# MAPK12 (Mitogen-activated protein kinase 12) in Homo sapiens

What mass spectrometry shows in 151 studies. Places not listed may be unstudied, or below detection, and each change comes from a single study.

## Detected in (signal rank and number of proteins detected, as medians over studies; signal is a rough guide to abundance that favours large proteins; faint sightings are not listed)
appendix — rank 150 of 2000 (1 study)
soleus muscle — rank 510 of 4700 (2 studies, 290 to 740)
skeletal muscle fibers — rank 610 of 2400 (4 studies, 500 to 1600)
anus — rank 710 of 2600 (1 study)
type 2 skeletal muscle fibers — rank 670 of 1900 (1 study)
temporal lobe — rank 1200 of 3800 (1 study)
Merkel cell carcinoma xenograft tumor (Homo sapiens with Mus musculus) — rank 2000 of 11000 (1 study)
placenta — rank 980 of 2500 (1 study)
adrenal gland — rank 1200 of 3600 (1 study)
ovary — rank 970 of 2300 (1 study)
endometrium — rank 1300 of 4000 (1 study)
skeletal muscle — rank 1000 of 2200 (15 studies, middle half 810 to 1100)
type 1 skeletal muscle fibers — rank 1000 of 1900 (1 study)
seminal vesicle — rank 1100 of 1800 (1 study)
differentiated neural progenitor cells — rank 2200 of 5900 (1 study)
cerebellum — rank 1800 of 3900 (1 study)
IMR-90 cells — rank 2800 of 8100 (1 study)
parietal cortex — rank 2000 of 3700 (1 study)
brain — rank 2300 of 5100 (2 studies, 1700 to 3000)
2-cell embryo — rank 2700 of 6100 (1 study)
endothelial colony forming cells — rank 3200 of 8300 (1 study)
muscle-tendon tissue — rank 1900 of 3000 (1 study)
frontal cortex — rank 2900 of 5300 (2 studies, 1800 to 4000)
GSC456 glioblastoma stem cells — rank 3400 of 7000 (1 study)
iPSC-derived dopaminergic neurons — rank 3900 of 8800 (1 study)
THP-1 cells — rank 3300 of 6200 (1 study)
mobilized peripheral blood CD34+ cells — rank 3900 of 8300 (1 study)
MV4-11 cells — rank 3700 of 7400 (1 study)
iPSC-derived neurons — rank 3600 of 6900 (3 studies, 2400 to 4000)
germinal vesicle oocytes — rank 3400 of 6000 (1 study)
QBI-293 cells — rank 3800 of 7000 (1 study)
OCI-Ly1 cells — rank 4000 of 7900 (1 study)
choroid plexus organoids — rank 3600 of 6300 (1 study)
RKO cells — rank 3900 of 7300 (1 study)
Flp-In T-REx 293 cells — rank 4200 of 8300 (1 study)
HEK293T cells — rank 3800 of 6700 (12 studies, middle half 2900 to 4200)
neural stem cells — rank 4300 of 8400 (2 studies, 3800 to 4900)
foreskin fibroblasts — rank 4100 of 7200 (1 study)
A2780 cells — rank 4100 of 7300 (1 study)
VCaP cells — rank 4100 of 7100 (1 study)
prostate cancer cells — rank 4800 of 9600 (1 study)
induced neurons — rank 4300 of 7800 (2 studies, 3300 to 5400)
RC-K8 cells — rank 4300 of 7800 (1 study)
lentoid bodies — rank 4600 of 8700 (1 study)
blood outgrowth endothelial cells — rank 4500 of 8300 (1 study)
HEK293T cells (Homo sapiens with Severe acute respiratory syndrome coronavirus 2) — rank 3600 of 5200 (1 study)
Ishikawa cells — rank 4100 of 6800 (1 study)
iPSC-derived astrocytes — rank 4100 of 6900 (2 studies, 3600 to 4700)
HEK293 cells — rank 4400 of 7700 (13 studies, middle half 4100 to 5000)
kidney — rank 4000 of 6400 (1 study)
U937 cells — rank 4300 of 7300 (1 study)
cardiac endothelial cells — rank 4700 of 8400 (1 study)
AML cells — rank 4200 of 6600 (1 study)
cardiac organoids — rank 4200 of 6600 (1 study)
hTERT RPE-1 cells — rank 4300 of 7100 (1 study)
DAOY cells — rank 4300 of 7000 (1 study)
SK-N-BE(2) cells — rank 4500 of 7600 (1 study)
myocardium — rank 4000 of 6000 (1 study)
HUVEC — rank 4900 of 8900 (2 studies, 4200 to 5700)
HCT116 cells — rank 4700 of 8000 (4 studies, 3600 to 6800)
lung endothelial cells — rank 4800 of 8500 (1 study)
liver endothelial cells — rank 4900 of 8400 (1 study)
medulloblastoma — rank 4800 of 8200 (1 study)
medulloblastoma tumor — rank 4900 of 8300 (1 study)
MDA-MB-468 cells — rank 5600 of 11000 (1 study)
HAP1 cells — rank 4600 of 7400 (4 studies, 2200 to 4900)
SK-MEL-28 cells — rank 5600 of 11000 (1 study)
cancer cell lines — rank 4600 of 7300 (1 study)
MM.1S cells — rank 4800 of 7600 (2 studies, 4300 to 5200)
aortic endothelial cells — rank 5100 of 8600 (1 study)
kidney endothelial cells — rank 5100 of 8500 (1 study)
embryoid bodies — rank 4700 of 7200 (1 study)
leukemic stem/progenitor cells — rank 4900 of 7800 (1 study)
SH-SY5Y cells — rank 5000 of 8000 (2 studies, 4700 to 5300)
Jurkat cells — rank 4700 of 7200 (2 studies, 4300 to 5200)
HMy2.C1R cells — rank 4900 of 7700 (1 study)
THP-1 macrophages — rank 4700 of 7100 (1 study)
cultured cancer cells — rank 5100 of 8300 (1 study)
lymphoma cell lines — rank 5400 of 9100 (1 study)
HEK293 Flp-In cells — rank 5200 of 8400 (1 study)
COR-L24 cells — rank 5300 of 8500 (1 study)
brain endothelial cells — rank 5300 of 8500 (1 study)
LNCaP cells — rank 5100 of 7700 (2 studies, 4200 to 6000)
embryonic stem cells — rank 5600 of 9000 (1 study)
OPM-2 cells — rank 5300 of 8100 (1 study)
SNU-C5 cells — rank 5300 of 8000 (1 study)
Flp-In 293 cells — rank 5200 of 7700 (1 study)
Huh7 cells — rank 5700 of 9000 (4 studies, 4000 to 7600)
TT cells — rank 5400 of 8100 (1 study)
iPSC-derived neuronal cells — rank 5300 of 7600 (1 study)
SNU-C5 cells (Homo sapiens with Escherichia coli) — rank 5800 of 9100 (1 study)
SW480 cells — rank 5600 of 8500 (1 study)
U2OS cells — rank 5800 of 8700 (1 study)
prefrontal cortex — rank 5800 of 8500 (1 study)
PSN1 cells — rank 6100 of 8900 (1 study)
D283 Med cells — rank 6400 of 9600 (1 study)
kidney tubular epithelial cells — rank 6300 of 9200 (1 study)
T-REx-293 cells — rank 6200 of 8900 (1 study)
NCI-H660 cells — rank 6500 of 9500 (1 study)
iPSC-derived cardiomyocytes — rank 7400 of 11000 (1 study)

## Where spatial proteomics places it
cytosol — Flp-In 293 cells, HEK293 cells, iNeurons
cytosol, including cytoskeleton — MCF7 cells
nucleus — SGBS adipocytes

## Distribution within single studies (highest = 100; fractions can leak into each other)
HCC1569 cells 100, HCC1187 cells 41, HCC70 cells 35, BT-549 cells 32, down to SK-BR-3 cells 12
HCC1143 cells 100, MDA-MB-157 cells 72, CAL-51 cells 69, SUM149PT cells 56, down to T47D cells 37
HCC1599 cells 100, HCC2157 cells 83, MDA-MB-231 cells 77, SUM185PE cells 70, down to MDA-MB-453 cells 32
embryoid bodies 100, foreskin fibroblasts 76, embryonic stem cells 56
ALL-PO cells 100, NALL-1 cells 97, MN-60 cells 89, LC4-1 cells 88, down to HPB-ALL cells 13
fractions of HEK293T cells: whole 100, microsomes 67, REEP5-positive ER membrane vesicles 23

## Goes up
human 22Rv1 prostate cancer cells vs human RWPE-1 benign prostate epithelial cells; 22Rv1 prostate cancer cells vs benign RWPE-1 cells, both in MEM: quantified only in 22Rv1 (n=3)
embryoid bodies differentiated from human hi12 iPSCs vs human hi12 induced pluripotent stem cells; embryoid bodies vs iPSCs: 1.4-fold (n=3)
embryoid bodies differentiated from human H9 embryonic stem cells vs human H9 embryonic stem cells; embryoid body differentiation vs undifferentiated stem cells: 1.7-fold (n=3)
human HEK293T cells; DMAC1 knockout vs wild type: 1.5-fold (n=3)
H9 human embryonic stem cells differentiating into induced neurons by NGN2 induction; day 4 vs day 0 of neuronal differentiation: 1.4-fold (n=2)
H9 human embryonic stem cells differentiating into induced neurons by NGN2 induction; day 8 vs day 0 of neuronal differentiation: 2.4-fold (n=2)
H9 human embryonic stem cells differentiating into induced neurons by NGN2 induction; day 10 vs day 0 of neuronal differentiation: 2.7-fold (n=2)
H9 human embryonic stem cells differentiating into induced neurons by NGN2 induction; day 12 vs day 0 of neuronal differentiation: 2.2-fold (n=2)
human iPSC-derived endothelial cells vs human induced pluripotent stem cells; iPSC-derived endothelial cells (day 21) vs undifferentiated iPSCs: 5.3-fold (n=3)
human KOLF2.1J iPSCs differentiated into neurons in culture; day 7 of neuronal differentiation vs undifferentiated iPSCs: 6.2-fold (n=5)
human KOLF2.1J iPSCs differentiated into neurons in culture; day 10 of neuronal differentiation vs undifferentiated iPSCs: 10-fold (n=5)
human KOLF2.1J iPSCs differentiated into neurons in culture; day 14 of neuronal differentiation vs undifferentiated iPSCs: 10-fold (n=5)
human KOLF2.1J iPSCs differentiated into neurons in culture; day 21 of neuronal differentiation vs undifferentiated iPSCs: 7.9-fold (n=5)
human KOLF2.1J iPSCs differentiated into neurons in culture; day 28 of neuronal differentiation vs undifferentiated iPSCs: 5.6-fold (n=5)
human LNCaP prostate cancer cells vs human RWPE-1 benign prostate epithelial cells; LNCaP prostate cancer cells vs benign RWPE-1 cells, both in MEM: quantified only in LNCaP (n=3)
early-stage non-small cell lung cancer tumours; large cell neuroendocrine carcinoma vs adenocarcinoma: 1.4-fold (n=10)
human MCF7 breast cancer cells; long-term estrogen-deprived (LTED) vs parental, both serum-starved and unstimulated: quantified only in LTED 0 min (n=3)
human MCF7 breast cancer cells; tamoxifen-resistant (TAMR) vs parental, both serum-starved and unstimulated: quantified only in TAMR 0 min (n=3)
human MCF7 breast cancer cells; long-term estrogen deprivation vs parental regular medium: 5-fold (n=3)
human ReNcell neural stem cells differentiated into neurons; day 3 vs day 0 of neuronal induction, 2D culture: 1.7-fold (n=2)
human ReNcell neural stem cells differentiated into neurons; day 8 vs day 0 of neuronal induction, 2D culture: 2.2-fold (n=2)
human ReNcell neural stem cells differentiated into neurons; day 18 vs day 0 of neuronal induction, 2D culture: 2.2-fold (n=2)
human SH-SY5Y neuroblastoma cells; retinoic acid (7 days) vs vehicle: quantified only in RA 7 d (n=3)
human SH-SY5Y neuroblastoma cells; differentiated vs undifferentiated, wild type: quantified only in Diff WT (n=3)
human SH-SY5Y neuroblastoma cells; FT671 vs DMSO, undifferentiated: 4.5-fold (n=3)
human SH-SY5Y neuroblastoma cells; differentiation for 10 days vs undifferentiated, wild type: 1.9-fold (n=3)

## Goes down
patient-derived GNS166 glioma stem cells cultured as adherent neural stem cell cultures; 5 µM FRB44 vs untreated: 2.2-fold (n=4)
patient-derived GNS166 glioma stem cells cultured as adherent neural stem cell cultures; 5 µM FRB56 vs untreated: 2-fold (n=4)
human HEK293 cells; COX6B1 knockout vs wild type: 1.8-fold (n=3)
human HEK293 cells; ATP5F1B knockout vs wild type: 1.7-fold (n=3)
human HEK293T cells; MLN4924 (2 µM, 24 h) vs DMSO: 1.5-fold (n=3)
human HEK293T cells; chronic heat stress 39 °C for 1 day vs 37 °C, wild type: 2.6-fold (n=3)
human HEK293T cells; chronic heat stress 39 °C for 4 days vs 37 °C, wild type: 2.3-fold (n=3)
human HEK293T cells; chronic heat stress 39 °C for 4 days vs 37 °C, Hsp90α knockout: 1.6-fold (n=3)
human induced pluripotent stem cells differentiated into keratinocytes in culture; day 17 of differentiation vs day 0: quantified only in Day 0 (n=5)
human U251 glioblastoma cells under continuous temozolomide treatment; temozolomide for 10 days vs untreated: 1.5-fold (n=5)
human UM-Chor1 chordoma cells expressing Cas9; TBXT-inhibiting DARPin D4 vs control DARPin E3_5, both with non-targeting sgRNA: 1.9-fold (n=3)
human UM-Chor1 chordoma cells expressing Cas9; TBXT-inhibiting DARPin D4 vs control DARPin E3_5, both with IGFBP3 knockout: 1.9-fold (n=3)

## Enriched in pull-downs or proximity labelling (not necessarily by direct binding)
tagged-bait pull-downs from human Flp-In T-REx 293 cells; ADAR1 p150 EAA mutant bait vs GFP control bait, interferon treated: quantified only in p150 EAA IFN (n=3)
XO44 kinase-probe pull-downs from human HEK293T cells; XO44 probe vs no probe: quantified only in probe only (n=2)
probe-labelled proteins enriched by NeutrAvidin pull-down from human Jurkat cells; probe XO44 (2 µM, 1 h) vs DMSO: 19-fold (n=3)
XO44 probe pull-downs from human MV4-11 cells; 1 µM XO44 probe vs no probe (DMSO only): 19-fold (n=2)

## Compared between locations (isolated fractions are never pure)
human HEK293T cells expressing cleavable epitope-tagged REEP5; microsomes vs cell lysate: 1.5-fold lower (n=3)
human neural stem cells; nucleus vs cytosol: 2.2-fold lower (n=4)
Homo sapiens; type 2 vs type 1 fibres, before training: 1.5-fold higher (n=4)

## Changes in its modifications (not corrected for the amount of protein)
T183 and/or Y185 phosphorylation (P53778): human foreskin fibroblast HFF-1 cells; monkeypox virus infection (24 h) vs mock: quantified only in MPXV 24 h (n=5)
Y185 phosphorylation (P53778): human H1975 lung adenocarcinoma cells; osimertinib-resistant AZR3 vs sensitive parental, both DMSO-treated: 1.7-fold higher (n=3)
Y185 phosphorylation (P53778): human HaCaT cells; 10% serum (10 min) vs untreated: 3.5-fold higher (n=4)
Y185 tyrosine phosphorylation (P53778): human HBL1 B-cell lymphoma cells; CSK inhibitor (15 min) vs DMSO: 2.5-fold lower (n=3)
Y185 tyrosine phosphorylation (P53778): human HBL1 B-cell lymphoma cells; CSK inhibitor (120 min) vs DMSO: 1.8-fold lower (n=3)
Y185 phosphorylation (P53778): human ML-1 cells; 10% serum (10 min) vs untreated: 1.7-fold higher (n=4)
Y185 phosphotyrosine (pY-IP enriched phosphorylation) (P53778): human MV4-11 leukemia cells; 10000 nM midostaurin vs vehicle: 2.1-fold lower (n=2)
Y185 tyrosine phosphorylation (P53778): human TMD8 B-cell lymphoma cells expressing analog-sensitive CSK-T266G; 3-IB-PP1 (15 min) vs DMSO: 1.6-fold lower (n=2)